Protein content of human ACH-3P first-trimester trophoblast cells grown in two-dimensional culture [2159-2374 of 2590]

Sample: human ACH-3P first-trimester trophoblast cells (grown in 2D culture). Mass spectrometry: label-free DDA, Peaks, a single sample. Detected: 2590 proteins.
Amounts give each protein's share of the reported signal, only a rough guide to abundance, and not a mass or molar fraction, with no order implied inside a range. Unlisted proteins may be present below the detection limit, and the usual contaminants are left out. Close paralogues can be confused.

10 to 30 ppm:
• A0A3B3ISG8 – Ricin B lectin domain-containing protein
• AARS2
• ABHD12
• ACTR3C
• AGO2
• AIFM1
• AKAP8L
• ANKZF1
• ANO6
• AP1M1
• ARFGAP1
• ARPC1B
• ASCC2
• ASH2L
• ASL
• ATP6V1B1
• AURKA
• BZW1
• CAB39
• CAP2
• CCDC6
• CD276
• CELF1
• CHCHD3
• CHD5
• CHMP4B
• CHP1
• COQ8A
• CPSF1
• CPSF2
• CRYBG2
• CUL4A
• CUL4B
• CWC22
• DDX59
• DHX16
• DIDO1
• DLGAP4
• DPH5
• EHD2
• EIF3J
• EXOSC4
• FAM162A
• FDFT1
• FLNC
• FTH1
• GAK
• GATA3
• GDI1
• GNB2
• GNE
• GPS1
• GTF2I
• GTPBP10
• GXYLT1
• HAGH
• HARS2
• HAUS1
• INTS1
• K7ERQ8 – PCAF N-terminal domain-containing protein
• KHDRBS3
• KIF4A
• KIFC1
• LPP
• LRBA
• LSM14B
• LSM7
• LTN1
• MAPK14
• MDN1
• ME2
• METAP2
• MRPS25
• MTA1
• MTHFD2
• NCAPH2
• NELFE
• NOMO2
• NOP53
• NUP210
• OXA1L
• PABPC4L
• PBRM1
• PDLIM5
• PIGS
• PLCG1
• PLOD2
• PNO1
• PPP1CC
• PPP2R1B
• PPP3CA
• PPP3CB
• PRKCD
• PRMT7
• PRRC2A
• PTGES2
• PTK2
• RAP1A
• RPS6KA3
• RRP9
• RTCA
• SCAMP3
• SCYL1
• SEC61B
• SLC38A10
• SRSF4
• SUCLG2
• SUMO2
• SUN1
• SWAP70
• TAF6
• THUMPD1
• TKFC
• TM9SF2
• TPX2
• TRIR
• TSG101
• UBE2Q1
• UBL4A
• UBQLN4
• USP48
• USP9X
• VPS33A
• WDR55
• WIZ
• YLPM1
• ZNG1B
• ZNG1E

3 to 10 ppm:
• ACADVL
• ACY1
• AFF4
• AKAP8
• ANKFY1
• AP3B1
• ATL2
• ATP6V0A1
• B2M
• CBL
• CCNB1
• CDK3
• CISD2
• COQ9
• CPSF7
• CSTF2
• CSTF3
• CTAGE1
• CTAGE15
• CYFIP2
• DBT
• DENND4C
• DNAJB6
• DOCK7
• ECH1
• EEFSEC
• EML2
• EXOSC7
• EZH2
• FAM83H
• FMR1
• FNBP4
• FTO
• GALK1
• GTF3C1
• H7C4K7 – Nucleoporin Nup188 N-terminal domain-containing protein
• HABP4
• HACL1
• HMGN1
• HSD17B4
• INTS7
• ITGAV
• KLC4
• MACF1
• MCMBP
• MED23
• MRPL16
• MRPS27
• MSI2
• NAA50
• NAV1
• NBAS
• NCSTN
• NDUFV1
• NGDN
• NOLC1
• NOTCH2
• NUDCD2
• NUP188
• PARD3
• PARVA
• PLXNA1
• PLXNA4
• POLR1A
• POLR1G
• PPP1CB
• PROCR
• QDPR
• RAB18
• RAB8B
• RABGAP1
• RABL6
• RNMT
• ROCK2
• SASS6
• SDAD1
• SEC62
• SRPK2
• STK4
• TBL2
• THOC5
• TMEM245
• TMEM30A
• TMEM41A
• TOR1A
• TRIO
• VPS51
• WASF2